thiG, Thiazole synthase in Pseudomonas aeruginosa

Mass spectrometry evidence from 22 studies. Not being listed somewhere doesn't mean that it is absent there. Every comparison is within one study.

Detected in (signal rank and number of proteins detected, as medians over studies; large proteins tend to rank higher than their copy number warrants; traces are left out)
  cultured cells (Pseudomonas aeruginosa with Pseudomonas phage phiKZ); no. 450 of 3000 (2 studies, 320 to 590)
  cultured cells; no. 490 of 2700 (18 studies, middle half 340 to 690)
  pellicle biofilm; no. 450 of 1800 (1 study)
  intracellular in epithelial cells (Pseudomonas aeruginosa with Homo sapiens); no. 870 of 4200 (1 study)
  cultured cells (Pseudomonas aeruginosa with Pseudomonas phage WCHPA-P1); no. 1400 of 3400 (1 study)

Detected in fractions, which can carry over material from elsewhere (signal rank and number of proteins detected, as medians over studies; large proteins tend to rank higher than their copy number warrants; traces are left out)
  cultured cells, soluble fraction; no. 410 of 2200 (1 study)
  cultured cells, membranes; no. 700 of 3600 (1 study)

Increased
  Pseudomonas aeruginosa UCBPP-PA14 cells in MOPS minimal medium | transition to carbon starvation (immediately after switch) vs 48 h nitrogen starvation | 1.9× (n=4)
  Pseudomonas aeruginosa UCBPP-PA14 cells in MOPS minimal medium | 24 h carbon starvation (after nitrogen starvation) vs 48 h nitrogen starvation | 2.5× (n=4)
  Pseudomonas aeruginosa UCBPP-PA14 cells in MOPS minimal medium | nutrient-replete growth vs 48 h nitrogen starvation | 12× (n=4)

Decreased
  Pseudomonas aeruginosa clinical isolate LESB58 grown in cation-adjusted Mueller-Hinton broth | carbenicillin (4 h) vs untreated 4 h control | 1.7× (n=4)